== Sptbn1 (Spectrin beta chain, brain 1 isoform 1), Cricetulus griseus ==

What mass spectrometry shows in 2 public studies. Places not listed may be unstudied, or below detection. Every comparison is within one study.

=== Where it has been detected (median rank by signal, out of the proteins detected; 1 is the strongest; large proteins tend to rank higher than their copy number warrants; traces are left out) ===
CHO cells | rank 440 of 1100 (1 study)

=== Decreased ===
CHO DP-12 cells in fed-batch suspension culture, day 6; concentrated feed (hyperosmolality) vs control medium addition, day 6: 1.6x (n=4)
CHO DP-12 cells in fed-batch suspension culture, day 8; concentrated feed (hyperosmolality) vs control medium addition, day 8: 2.5x (n=4)
CHO-K1 cells from 2 L bioreactor fed-batch cultivations; day 7 vs day 3 of fed-batch cultivation: 1.6x (n=3)